## Dmel\CG1309 – GH07444p, Drosophila melanogaster

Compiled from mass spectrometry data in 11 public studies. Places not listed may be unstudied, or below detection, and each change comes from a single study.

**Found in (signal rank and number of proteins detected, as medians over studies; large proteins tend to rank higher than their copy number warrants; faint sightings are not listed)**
- testis — no. 750 of 5700 (1 study)
- S2R+ cells — no. 1200 of 4200 (1 study)
- midgut — no. 1200 of 2400 (1 study)
- head — no. 1800 of 5300 (3 studies, 1800 to 2000)
- prepupa — no. 2100 of 6900 (1 study)
- larva — no. 1800 of 5100 (2 studies, 1200 to 2400)
- flight muscle — no. 1400 of 2200 (1 study)

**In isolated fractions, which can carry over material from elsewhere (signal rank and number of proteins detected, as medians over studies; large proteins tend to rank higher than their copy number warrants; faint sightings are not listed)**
- S2 cells, lipid droplets — no. 470 of 4100 (1 study)
- L2-4 cells, membranes — no. 930 of 3900 (1 study)